**Staphylococcus aureus Transposon-related protein (SAUSA300_1479)**

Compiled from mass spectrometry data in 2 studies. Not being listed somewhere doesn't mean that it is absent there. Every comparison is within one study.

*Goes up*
- cells of Staphylococcus aureus USA300 LAC grown in TSB | 6 h vs 3 h of growth | 2.5× (n=4)
- cells of Staphylococcus aureus USA300 LAC grown in TSB | 16 h vs 3 h of growth | 9.8× (n=4)

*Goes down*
- Staphylococcus aureus JE2 (MRSA) cultures grown on agar | growth in milk vs growth on bovine serum | quantified only in Serum (n=5)